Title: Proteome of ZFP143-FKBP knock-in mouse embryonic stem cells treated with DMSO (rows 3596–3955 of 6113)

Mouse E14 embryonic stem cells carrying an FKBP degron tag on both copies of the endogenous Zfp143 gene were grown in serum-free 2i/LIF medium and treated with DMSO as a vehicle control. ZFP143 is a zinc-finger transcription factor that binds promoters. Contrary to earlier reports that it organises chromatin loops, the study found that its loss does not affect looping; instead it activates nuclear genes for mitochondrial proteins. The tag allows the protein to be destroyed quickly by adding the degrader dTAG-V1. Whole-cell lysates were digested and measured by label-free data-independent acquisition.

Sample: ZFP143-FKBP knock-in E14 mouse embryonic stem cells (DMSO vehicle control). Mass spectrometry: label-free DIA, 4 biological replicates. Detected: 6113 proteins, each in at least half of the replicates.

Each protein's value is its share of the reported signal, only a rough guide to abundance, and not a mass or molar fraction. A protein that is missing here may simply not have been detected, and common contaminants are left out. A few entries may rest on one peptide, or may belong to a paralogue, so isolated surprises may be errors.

Ark2n: 15 ppm; Nkiras2: 15 ppm; Sik3: 15 ppm; Dnaaf2: 15 ppm; Dtd1: 15 ppm; Tsr2: 15 ppm; Tmem120a: 15 ppm; Dpm1: 15 ppm; Yeats4: 15 ppm; Kat14: 15 ppm; Brd1: 15 ppm; Snapin: 15 ppm.
Foxk2: 15 ppm; Mtor: 15 ppm; Mapk14: 15 ppm; Adat3: 15 ppm; Nfs1: 15 ppm; Jmjd6: 15 ppm; Niban2: 15 ppm; Gls: 15 ppm; Gli2: 15 ppm; Gldc: 15 ppm; Eml2: 15 ppm; Foxp4: 15 ppm.
Thg1l: 15 ppm; Osbpl11: 15 ppm; Med18: 15 ppm; Tsnax: 15 ppm; Fabp5: 15 ppm; Igsf8: 15 ppm; Mrpl35: 14 ppm; Gtf3c2: 14 ppm; Arl14ep: 14 ppm; Setd2: 14 ppm; Pafah1b2: 14 ppm; Tmem41b: 14 ppm.
Aldh1b1: 14 ppm; Fnbp1: 14 ppm; Skic8: 14 ppm; Itpr3: 14 ppm; Prim1: 14 ppm; Gpkow: 14 ppm; Coq9: 14 ppm; Gpatch11: 14 ppm; Tollip: 14 ppm; Ugp2: 14 ppm; Washc5: 14 ppm; Smg7: 14 ppm.
Gde1: 14 ppm; Dnajc10: 14 ppm; Zmym3: 14 ppm; Fgd1: 14 ppm; Slc35f2: 14 ppm; Ahcyl2/Ahcyl1: 14 ppm; Dph6: 14 ppm; Spice1: 14 ppm; Daxx: 14 ppm; Sp2: 14 ppm; Raf1: 14 ppm; Agrn: 14 ppm.
Sgo1: 14 ppm; Papss1: 14 ppm; Mre11: 14 ppm; Setx: 14 ppm; Chchd6: 14 ppm; Sh2b1: 14 ppm; Me1: 14 ppm; Adat1: 14 ppm; Rock1: 14 ppm; Cog4: 14 ppm; Stx5: 14 ppm; Mex3c/Mex3d: 14 ppm.
Pou2f3: 14 ppm; Znf12: 14 ppm; Gemin7: 14 ppm; Qser1: 14 ppm; Sdf2: 14 ppm; Mier1: 14 ppm; Ndufa8: 14 ppm; Thoc3: 14 ppm; Kdm4c: 14 ppm; Mrps2: 14 ppm; Tor1aip1: 14 ppm; Ptgr2: 14 ppm.
Maco1: 14 ppm; Abhd11: 14 ppm; Impdh1: 14 ppm; Ncapd3: 14 ppm; Epdr1: 14 ppm; Dgat1: 14 ppm; Arhgap5: 14 ppm; Myo9b: 14 ppm; Cisd3: 14 ppm; Mrm3: 14 ppm; Pdia5: 14 ppm; Tsc2: 14 ppm.
Polr2h: 14 ppm; Rab4b: 14 ppm; Flot1: 14 ppm; Nme4: 14 ppm; Chaf1a: 14 ppm; Poglut2: 14 ppm; Tiprl: 14 ppm; Mkrn2: 14 ppm; Proser1: 14 ppm; Tp53bp1: 14 ppm; Dna2: 14 ppm; Ice1: 14 ppm.
Trip6: 14 ppm; Ankrd10: 14 ppm; Casp8ap2: 14 ppm; Q80X32 (UPF0461 protein C5orf24 homolog): 14 ppm; Pi4kb: 14 ppm; Aldh3a2: 14 ppm; Eif2b1: 14 ppm; Map4k5: 14 ppm; Slc35e3: 14 ppm; Adprh: 14 ppm; Q9CRC3 (UPF0235 protein C15orf40 homolog): 14 ppm; Shc2: 14 ppm.
Nelfcd: 14 ppm; Fdft1: 14 ppm; Dapk3: 14 ppm; Ino80b: 14 ppm; Hrob: 14 ppm; Strip1: 14 ppm; Fndc3a: 14 ppm; Gosr2: 13 ppm; Itga3: 13 ppm; Crebbp: 13 ppm; Naxd: 13 ppm; PcgF3: 13 ppm.
Cbr4: 13 ppm; Smpd4: 13 ppm; Mnt: 13 ppm; Commd9: 13 ppm; Lemd2: 13 ppm; Tjap1: 13 ppm; Cog8: 13 ppm; Calcoco1: 13 ppm; Setd3: 13 ppm; Slc7a1: 13 ppm; Cct6b: 13 ppm; Znf473: 13 ppm.
Emc1: 13 ppm; Tuba1c: 13 ppm; Dnmt3a/Dnmt3b: 13 ppm; Ngfr: 13 ppm; Nfya: 13 ppm; Akr1b7/Akr1b8: 13 ppm; Tmem201: 13 ppm; Ccdc137: 13 ppm; Qprt: 13 ppm; Smg8: 13 ppm; Emc10: 13 ppm; Ppip5k2: 13 ppm.
Carmil1: 13 ppm; Cdk7: 13 ppm; Fdx1: 13 ppm; Ssr4: 13 ppm; Stx8: 13 ppm; Pop4: 13 ppm; Wdr4: 13 ppm; Dlgap3: 13 ppm; Rfx2: 13 ppm; Tle4: 13 ppm; Mapk8/Mapk9: 13 ppm; Hdhd2: 13 ppm.
Def6: 13 ppm; Rab1b: 13 ppm; Mocs2: 13 ppm; Acot8: 13 ppm; Rab11fip5: 13 ppm; Gpalpp1: 13 ppm; Supt7l: 13 ppm; Dph1: 13 ppm; Inpp5b: 13 ppm; Taf1: 13 ppm; Spg21: 13 ppm; Dph2: 13 ppm.
Cpox: 13 ppm; Tsen34: 13 ppm; Steep1: 13 ppm; Cog2: 13 ppm; Epha2: 13 ppm; Pank1: 13 ppm; Dhcr7: 13 ppm; Fbxo42: 13 ppm; Kdsr: 13 ppm; Zik1: 13 ppm; Dffa: 13 ppm; Tango6: 13 ppm.
Dctd: 13 ppm; Palld: 13 ppm; Flot2: 13 ppm; Grpel2: 13 ppm; Znf106: 13 ppm; Stk4: 13 ppm; Ccnt1: 13 ppm; Myo1c: 13 ppm; Dnajc15: 13 ppm; Tfap2c: 13 ppm; Amacr: 13 ppm; Timm23: 13 ppm.
Abi2: 13 ppm; Hmox2: 13 ppm; Golga5: 13 ppm; Cript: 13 ppm; Marcks: 13 ppm; Prdm10: 13 ppm; Zfp292: 13 ppm; Mecp2: 13 ppm; Sirt6: 13 ppm; Ankmy2: 13 ppm; Patz1: 13 ppm; Wwox: 13 ppm.
Trappc12: 13 ppm; Klc4: 13 ppm; Brat1: 13 ppm; Gabpb1: 13 ppm; Rabl6: 13 ppm; Lrch1: 13 ppm; Zscan26: 13 ppm; Cdc42se2: 13 ppm; Lhpp: 13 ppm; Pstk: 13 ppm; Cdc6: 13 ppm; Snx4: 13 ppm.
Nrde2: 13 ppm; Tnrc6c/Tnrc6a: 13 ppm; Gpatch8: 13 ppm; Srp19: 13 ppm; Rtf2: 13 ppm; Kin: 13 ppm; Polr2i: 13 ppm; Polr3k: 13 ppm; Elf2: 13 ppm; Pip5k1c: 13 ppm; Med7: 12 ppm; Elmo2: 12 ppm.
Phrf1: 12 ppm; Rab5a: 12 ppm; Prmt6: 12 ppm; Fanca: 12 ppm; Zmpste24: 12 ppm; Tmem230: 12 ppm; Zng1: 12 ppm; Pdcl: 12 ppm; Fhl1: 12 ppm; Gnas: 12 ppm; Dcaf7: 12 ppm; Map3k3: 12 ppm.
Polr3f: 12 ppm; Cdkn1a: 12 ppm; Aak1: 12 ppm; Csnk1g2: 12 ppm; Mis18bp1: 12 ppm; Abitram: 12 ppm; Tpm2/Tpm4: 12 ppm; Gtsf1l: 12 ppm; Auts2: 12 ppm; Usp16: 12 ppm; Bloc1s1: 12 ppm; Akap9: 12 ppm.
Ahsa2: 12 ppm; Pisd: 12 ppm; Ccdc50: 12 ppm; Rnpc3: 12 ppm; Mrpl42: 12 ppm; Cox19: 12 ppm; Gjb3: 12 ppm; Dgcr8: 12 ppm; Surf4: 12 ppm; Psmd10: 12 ppm; Mast3: 12 ppm; Zmiz2: 12 ppm.
Pcyt2: 12 ppm; Orc4: 12 ppm; Dlgap4: 12 ppm; Rere: 12 ppm; Rock2: 12 ppm; Scoc: 12 ppm; Tmem9: 12 ppm; Fhod1: 12 ppm; Dcp2: 12 ppm; Gps2: 12 ppm; Ncaph2: 12 ppm; Nfx1: 12 ppm.
Chmp6: 12 ppm; Ndc1: 12 ppm; Usp15: 12 ppm; Gcc2: 12 ppm; Itgb3bp: 12 ppm; Actr5: 12 ppm; Smap1: 12 ppm; Cep164: 12 ppm; Prkdc: 12 ppm; Rpusd3: 12 ppm; Bag4: 12 ppm; Clk3: 12 ppm.
Hras: 12 ppm; Baz2b: 12 ppm; Tomm22: 12 ppm; Epha4: 12 ppm; Stk35: 12 ppm; Fcsk: 12 ppm; Hbs1l: 12 ppm; Mtmr2: 12 ppm; Arf6: 12 ppm; Arl15: 12 ppm; Tonsl: 12 ppm; Cdc27: 12 ppm.
Zbtb8os: 12 ppm; Tcf20: 12 ppm; Anapc13: 12 ppm; Med15: 12 ppm; Vwa5a: 12 ppm; Polr2m: 12 ppm; Orc3: 12 ppm; Adam10: 12 ppm; Pagr1a: 12 ppm; Mybl2: 12 ppm; Q5EBG8 (Uncharacterized protein C1orf50 homolog): 12 ppm; Apmap: 12 ppm.
Mrpl57: 12 ppm; Ptpn12: 12 ppm; Tmem19: 12 ppm; Isca2: 12 ppm; Dars2: 12 ppm; Ubn2: 12 ppm; Cnot4: 12 ppm; Slc30a1: 12 ppm; Mrpl19: 12 ppm; Hdac3: 12 ppm; Tbk1: 12 ppm; B1ARW8 (Uncharacterized protein C1orf122 homolog): 12 ppm.
Cdk16: 12 ppm; Mrpl40: 12 ppm; Pelo: 12 ppm; Tenm3: 12 ppm; Utp25: 12 ppm; Rnf214: 12 ppm; Gpatch1: 12 ppm; Imp3: 12 ppm; Amfr: 12 ppm; Mrps25: 12 ppm; Ccdc97: 12 ppm; Znf518b: 12 ppm.
Usp1: 12 ppm; Troap: 12 ppm; Pex1: 12 ppm; Shroom2: 12 ppm; Pnpla6: 12 ppm; Phf20: 12 ppm; Flii: 12 ppm; Tubgcp6: 12 ppm; Relch: 11 ppm; Atg5: 11 ppm; Aplf: 11 ppm; Scaf1: 11 ppm.